**Arabidopsis thaliana SYP21, Syntaxin-21**

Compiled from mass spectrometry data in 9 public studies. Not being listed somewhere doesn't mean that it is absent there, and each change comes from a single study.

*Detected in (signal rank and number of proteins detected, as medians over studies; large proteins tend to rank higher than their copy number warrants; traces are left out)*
• root [rank 3700 of 7600 (3 studies, 3400 to 5000)]
• seed [rank 3900 of 7800 (1 study)]
• whole plant [rank 5500 of 10000 (1 study)]

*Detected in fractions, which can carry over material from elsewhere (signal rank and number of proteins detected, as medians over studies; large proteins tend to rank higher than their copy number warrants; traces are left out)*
• cultured cells, clathrin-coated vesicles [rank 410 of 3400 (1 study)]
• root, plasma membrane [rank 820 of 4800 (1 study)]
• seed, polysomes [rank 1500 of 5300 (1 study)]

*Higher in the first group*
• whole seedlings of Arabidopsis thaliana Col-0 grown 3 days in the dark; 24 h white light vs 0 h (etiolated): 1.7x (n=3)

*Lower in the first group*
• seeds of Arabidopsis thaliana accession Col-0; imbibed (48 h) vs freshly harvested seeds, polysomal fraction: 3.5x (n=3)